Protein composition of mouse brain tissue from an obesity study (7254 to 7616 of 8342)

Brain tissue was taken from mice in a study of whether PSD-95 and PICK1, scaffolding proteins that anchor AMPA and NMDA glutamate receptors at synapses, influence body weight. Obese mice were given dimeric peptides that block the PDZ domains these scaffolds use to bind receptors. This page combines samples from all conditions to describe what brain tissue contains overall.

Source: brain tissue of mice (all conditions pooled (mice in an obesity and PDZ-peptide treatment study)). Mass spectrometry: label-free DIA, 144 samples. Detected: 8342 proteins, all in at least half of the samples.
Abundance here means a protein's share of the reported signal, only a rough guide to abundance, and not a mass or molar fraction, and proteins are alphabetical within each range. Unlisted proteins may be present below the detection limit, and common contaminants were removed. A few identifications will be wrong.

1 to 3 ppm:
Abca8b; Abcc1; Abhd5; Adgre5; Adipoq; Aga; Airim; Akap6; Aldh16a1; Aldoart1; Alg13.
Alkbh7; Amd2/Amd1; Anapc16; Ano6; Aox1; Ap4m1; Ap5z1; Apob; Arhgef25; Arhgef28; Armcx2.
Armcx4; Asdurf; Asf1a; Atp11b; Atp7a; Atrnl1; Atrx; B3galt5; Bak1; Bcl11a; Bgn.
Bloc1s3; Bmp2k; Bmpr1a; Brd7; Brd8; Brd9; Brms1l; Btaf1; Btd; Bud13; C5.
Calcrl; Capn15; Catsperg1; Cavin3; Cblb; Cdk1; Cdk12; Cep135; Cetn3; Chodl; Clec12a.
Clk3; Clmp; Cln5; Cluap1; Cnksr3; Cnn2; Cntnap5b; Coch; Copz2; Crh; Crhr2.
Cry2; Cspg4b; Cspp1; Cthrc1; Ctsh; Cux1; Cyp27a1; Cyp4f14; Dab1; Dach1; Dap.
Dbr1; Dcx; Dennd6a; Dido1; Dnah7c; Dnajc17; Dock2; Dolpp1; Dsp; Dync2li1; Edem3.
Entpd4; Ercc1; Ercc3; Erich5; Ess2; Fam13a; Fbn1; Fbxo38; Fez2; Fgd6; Fhl3.
Fnbp4; Fut11; Fzd1; G6pc3; Gbp2; Gbp7; Gch1; Gemin4; Gemin6; Gla; Gls2.
Gnl2; Gpatch11; Grb14; Grk5; Gtf3c1; Gtf3c3; Gtpbp10; Guca1b; H2-K1; Heatr6; Heca.
Herc3; Hexd; Hmbox1; Htr1b; Ift27; Ift57; Ift70b; Igkv13-85; Igkv4-55; Ing3; Ints10.
IntS13; Ints2; Ints8; Itga2b; Itgb4; Itm2a; Itpr3; Jmjd1c; Kank2; Kat7; Kbtbd4.
Kbtbd7; Kcnk10; Kctd6; Kctd9; Khdc4; Kif13b; Klhdc2; Klhl1; Krt8; L3hypdh; Las1l.
Ldlr; Lgals8; Limk2; Lrch3; Lrrc4; Lrrc58; Lrrc73; Lsg1; Ly6c1; Lztr1; Mad2l1.
Man1b1; Map3k12; Mapk11; Mapkap1; Mcrip2; Med1; Med22; Med28; Mef2a; Meig1; Mepce.
Mgat5; Mical2; Minar1; Mknk1; Mnat1; Mt1; Mtfmt; Mthfd2; N4bp2l1; Nacc2; Naglu.
Ncor1; Nes; Nfkb1; Nifk; Nmnat1; Nol10; Notch1; Nr1h5; Nr2c1; Nradd; Nsd3.
Nudt7; Osbpl3; Ig heavy chain V region AC38 205.12 (P06330); Pacc1; Palm3; Pan3; Paqr4; Pard6a; Pard6b; Pcdhga6; Pcdhga9.
Pcf11; Pcnx1; Pds5a; Peak1; Pex10; Pfkfb4; Phlda3; Phrf1; Pigo; Pknox1; Plcd4.
Plekhg5; Plekhm3; Pnpla7; Pold2; Polr3a; Pomk; Pop1; Ppfibp1; Ppp1r3e; Ppp1r3g; Ppwd1.
Prelp; Prkd3; Prmt2; Ptp4a1; Ptpro; Pum3; Pusl1; Pxn; Uncharacterized protein C3orf38 homolog (Q3TTL0); Qtrt2; Rab36.
Rabac1; Rai14; Rbm34; Rc3h1; Rcan3; Rcsd1; Rfesd; Rnaseh2a; Rnf112; Rnf113a2; Rnf115.
Rnf146; Rnf157; Rnf213; Rnf34; Rpusd2; Rsph9; Rtf2; Rtl1; Rtn2; Rusc2; S100a9.
Sbno1; Selenos; Sema6a; Sema6d; Senp3; Serpina10; Serpind1; Setd1a; Setd2; Sgcd; Sh2d3c.
Sh3bp5l; Sh3rf1; Slc25a16; Slc37a4; Slc9a5; Smad1/Smad5; Smad3; Smarcb1; Smg9; Smim11; Spen.
Sqle; Srcap; Ssna1; Stac2; Stat2; Stxbp4; Sumf2; Syt4; Syt9; Sytl5; Szt2.
Taf11; Tbc1d20; Tbc1d8; Tbc1d8b; Tbc1d9; Tbp; TCAIM; Tcf20; Tchp; Tgs1; Thada.
Thra; Tlcd3b; Tm2d2; Tmem104; Tmem145; Tmem240; Tmem51; Tmem67; Traf3ip1; Traf7; Trak1.
Trim36; Trim44; Trmt1l; Trmt6; Trmt61a; Tro; Trrap; Tsen34; Tti2; Ttll7; Tyw3.
Ubr2; Ucp3; Ugdh; Ulk2; Uri1; Usf2; Usp12; Usp29; Usp3; Uxs1; Vamp8.
Vps72; Vrk3; Wac; Wdr19; Wdr33; Wdr4; Wdr59; Wdr70; Whr1; Wls; Wtap.
Xirp2; Yjefn3; Ypel5; Zbtb20; Zc3h12b; Zfand5; Zhx3; Zmynd11; Znf219; Znf593; Znrf1.